# Drosophila melanogaster Sema1b, MIP07328p [Q7KK54]

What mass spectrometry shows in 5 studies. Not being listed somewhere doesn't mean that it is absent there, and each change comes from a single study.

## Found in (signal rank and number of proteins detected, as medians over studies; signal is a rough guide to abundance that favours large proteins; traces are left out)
  head | #3000 of 6200 (2 studies, 2900 to 3100)
  prepupa | #4400 of 6900 (1 study)

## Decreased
  salm knockdown vs wild type — indirect flight muscles of adult Drosophila melanogaster — 1.8-fold (n=2)

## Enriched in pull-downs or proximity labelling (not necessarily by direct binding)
  active TurboID-Rab2 Q65L vs inactive TurboID-Rab2 S20N — streptavidin pull-downs of biotinylated proteins from flies with pan-neuronal expression of TurboID-Rab2 — 5.7-fold (n=4)